Plasmodium falciparum VPS26 – Vacuolar protein sorting-associated protein 26

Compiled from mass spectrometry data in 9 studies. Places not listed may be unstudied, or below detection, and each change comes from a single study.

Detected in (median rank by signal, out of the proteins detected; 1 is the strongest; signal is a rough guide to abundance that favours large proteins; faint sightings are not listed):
ookinetes — #310 of 1400 (1 study)
stage V gametocytes — #600 of 2300 (1 study)
asexual blood stage (Plasmodium falciparum with Homo sapiens) — #990 of 5900 (1 study)
gametocytes — #1000 of 3300 (2 studies, 530 to 1500)
cultured cells — #1300 of 3800 (2 studies, 930 to 1700)

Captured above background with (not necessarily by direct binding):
PhIL1-BirA-GFP with biotin vs wild-type 3D7 with biotin, in streptavidin pull-downs from Plasmodium falciparum PfPhIL1-BirA-GFP blood-stage parasites vs streptavidin pull-downs from Plasmodium falciparum 3D7 blood-stage parasites: 2.8x (n=2)
SPM3-BirA*-GFP pull-down vs parental control pull-down, in streptavidin pull-downs from Plasmodium falciparum 3D7-iGP stage III gametocytes grown in human erythrocytes: 2.9x (n=3)
PfSAMS-GFP-BirA pull-down vs wild-type NF54 control pull-down, in streptavidin pull-downs from schizont-stage Plasmodium falciparum NF54 parasites cultured in human erythrocytes: 8.9x (n=3)